# Rattus norvegicus Fascin (Fscn1)

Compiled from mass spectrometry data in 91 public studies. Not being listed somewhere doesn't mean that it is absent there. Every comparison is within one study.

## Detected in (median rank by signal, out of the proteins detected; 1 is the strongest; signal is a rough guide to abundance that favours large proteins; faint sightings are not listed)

  cortical neurons; no. 53 of 3300 (2 studies, 11 to 95)
  frontal cortex; no. 120 of 5800 (2 studies, 120 to 130)
  oligodendrocyte precursor cells; no. 99 of 3400 (1 study)
  trigeminal ganglion; no. 150 of 4800 (1 study)
  heart primordium; no. 190 of 7200 (1 study)
  lateral septum; no. 160 of 3800 (1 study)
  neocortex; no. 160 of 3300 (1 study)
  medial amygdala; no. 220 of 4500 (1 study)
  primitive heart tube; no. 300 of 7100 (1 study)
  cultured neuronal cells; no. 290 of 6300 (1 study)
  PC12 cells; no. 220 of 3600 (3 studies, 91 to 290)
  brain; no. 210 of 3000 (8 studies, middle half 110 to 240)
  hippocampus; no. 260 of 4400 (9 studies, middle half 180 to 290)
  cerebellar white matter; no. 280 of 4900 (1 study)
  nucleus accumbens; no. 340 of 5900 (2 studies, 300 to 380)
  astrocytes; no. 270 of 3700 (1 study)
  spinal cord; no. 400 of 5500 (4 studies, 350 to 1000)
  medial prefrontal cortex; no. 360 of 4500 (1 study)
  cardiac fibroblasts; no. 290 of 2800 (1 study)
  thymus; no. 390 of 3800 (1 study)
  visual cortex; no. 280 of 1900 (1 study)
  cerebrospinal fluid; no. 240 of 990 (1 study)
  retina; no. 220 of 690 (1 study)
  biotube graft; no. 330 of 1600 (1 study)
  lung; no. 700 of 5100 (3 studies, 690 to 960)
  spinal dorsal horn; no. 420 of 1700 (1 study)
  bone marrow mesenchymal stromal cells; no. 920 of 7300 (1 study)
  neurointermediate lobe of pituitary; no. 930 of 7400 (2 studies, 680 to 1200)
  ovary; no. 530 of 2400 (1 study)
  cerebellum molecular layer; no. 790 of 5100 (1 study)
  cardiomyocyte-neuron co-culture; no. 550 of 2500 (1 study)
  spleen; no. 620 of 2600 (1 study)
  cochlea; no. 580 of 2000 (1 study)
  cerebral cortex; no. 820 of 3900 (1 study)
  heart ventricle; no. 630 of 2100 (1 study)
  cardiomyocytes; no. 860 of 3500 (4 studies, 560 to 1500)
  skin; no. 450 of 780 (1 study)
  RCS cells; no. 940 of 3400 (1 study)
  heart left ventricle; no. 1000 of 3300 (4 studies, 330 to 1300)
  atrial cardiomyocytes; no. 1200 of 4400 (1 study)
  ependymal cells; no. 640 of 1100 (1 study)
  heart; no. 1200 of 4000 (9 studies, middle half 960 to 1400)
  skeletal muscle; no. 970 of 2600 (2 studies, 900 to 1000)
  glomerulus; no. 1700 of 6200 (1 study)
  colon; no. 950 of 1800 (1 study)
  kidney; no. 2100 of 6200 (4 studies, 1500 to 3800)
  R28 cells; no. 1800 of 4200 (1 study)
  submandibular gland; no. 2400 of 4700 (1 study)
  liver; no. 2200 of 3500 (3 studies, 1200 to 3900)
  kidney tubules; no. 2800 of 5900 (1 study)

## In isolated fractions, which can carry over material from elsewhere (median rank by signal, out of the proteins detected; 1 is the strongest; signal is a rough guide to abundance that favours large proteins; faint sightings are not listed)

  cultured neurons, membranes; no. 84 of 2300 (1 study)
  cultured neuronal cells, culture medium; no. 130 of 2900 (1 study)
  frontal cortex, synaptosomes; no. 210 of 6700 (1 study)
  PC12 cells, culture medium; no. 100 of 1600 (2 studies, 90 to 120)
  prefrontal cortex, cytosol; no. 110 of 1200 (2 studies)
  L6 myoblasts, membranes; no. 270 of 6200 (1 study)
  hippocampus, synaptoneurosomes; no. 220 of 3800 (1 study)
  prefrontal cortex, non-synaptic mitochondria; no. 130 of 960 (1 study)
  prefrontal cortex, synaptosol; no. 140 of 850 (1 study)
  neonatal ventricular myocytes, culture medium; no. 150 of 620 (1 study)
  striatum, membranes; no. 340 of 2400 (1 study)
  prefrontal cortex, synaptosomes; no. 380 of 1800 (1 study)
  hippocampus, synaptosomes; no. 500 of 2100 (1 study)

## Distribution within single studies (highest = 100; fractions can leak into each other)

  brain 100, spleen 19, lung 18, heart 11, down to liver 1
  lung 100, skeletal muscle 84, kidney 35, testis 10

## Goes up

  Tbx18 transduction vs GFP transduction — neonatal rat ventricular myocytes in culture — 1.5× (n=5)

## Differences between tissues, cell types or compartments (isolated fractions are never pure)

  synaptic vesicle fraction vs synaptosome fraction — Rattus norvegicus brain — 21× lower (n=3)
  brain vs liver — Rattus norvegicus — 14× higher (n=3)
  cardiac fibroblasts vs cardiomyocytes — Rattus norvegicus — 1.8× higher (n=3)
  defect callus with scaffold vs contralateral bone, non-diabetic rats, 21 days — femoral bone tissue of rats — 1.9× higher (n=4)
  defect callus with scaffold vs contralateral bone, diabetic rats, 21 days — femoral bone tissue of rats — 1.5× higher (n=4)
  kidney vs lung — Rattus norvegicus — 3.4× lower (n=8, technical repeats)
  tubules vs glomeruli, after ex vivo perifusion — Rattus norvegicus — 2.6× lower (n=3)
  liver vs brain — Rattus norvegicus — 75× lower (n=8, technical repeats)
  lung vs kidney — Rattus norvegicus — 2.6× higher (n=4)
  leg muscle vs kidney — Rattus norvegicus — 2.5× higher (n=4)
  testis vs liver, both fresh frozen — Rattus norvegicus — 6× lower (n=4)
  testis vs kidney — Rattus norvegicus — 3.4× lower (n=4)